# Small-molecule metabolites in human PC-3 prostate cancer cells held in suspension (GC-MS)

PC-3 is a human androgen-independent prostate cancer cell line derived from a bone metastasis. The cells were detached with trypsin, resuspended in serum-free DMEM and held in suspension without shear, as the static control for a fluid shear stress experiment. Washed pellets were snap-frozen and profiled by GC-MS against a targeted library of central carbon metabolites, amino acids and fatty acids.

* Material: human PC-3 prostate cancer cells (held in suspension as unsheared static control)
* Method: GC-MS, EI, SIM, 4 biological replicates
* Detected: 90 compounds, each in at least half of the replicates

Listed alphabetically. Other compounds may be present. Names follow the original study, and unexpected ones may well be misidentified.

* 2-Hydroxyglutaric acid
* 2-Oxoglutaric acid
* 3-Hydroxybutyric acid
* 3-Hydroxyisovaleric acid
* 3-Hydroxypropionic acid
* 3-Methyl-2-oxovaleric acid
* 3-Phosphoglyceric acid
* 4-Methyl-2-oxovaleric acid
* 6-Phosphogluconic acid
* Aconitic acid
* Adenine
* Adenosine
* Alanine
* Anthranilic acid
* Arachidic acid
* Arachidonic acid
* Asparagine
* Aspartic acid
* beta-Alanine
* Cholesterol
* Citric acid
* Citrulline
* Cysteine
* Cytosine
* Dihydroxyacetone phosphate
* DOPA
* FA 13:0
* FA 9:0
* Fructose
* Fructose 6-phosphate
* Fumaric acid
* GABA
* Glucose
* Glucose 6-phosphate
* Glutamic acid
* Glutamine
* Glyceric acid
* Glycerol
* Glycine
* Guanosine
* Heptadecanoic acid
* Histidine
* Homocysteine
* Hypotaurine
* Hypoxanthine
* Isocitric acid
* Isoleucine
* Kynurenine
* Lactic acid
* Lauric acid
* Leucine
* Linoleic acid
* Lysine
* Malic acid
* Malonic acid
* Mannose
* Methionine
* Methylmalonic acid
* myo-Inositol
* Myristic acid
* N-Acetylaspartic acid
* N-Acetylglutamic acid
* N-Acetylserine
* N-Acetyltyrosine
* Oleic acid
* Ornithine
* Orotic acid
* Palmitic acid
* Pantothenic acid
* Pentadecanoic acid
* Phenylalanine
* Phosphoenolpyruvic acid
* Phosphoethanolamine
* Proline
* Pterin
* Pyruvic acid
* Ribitol
* Ribose
* Ribose 5-phosphate
* Serine
* Stearic acid
* Succinic acid
* Threonine
* Thymine
* Tryptamine
* Tryptophan
* Tyrosine
* Undecanoic acid
* Uracil
* Valine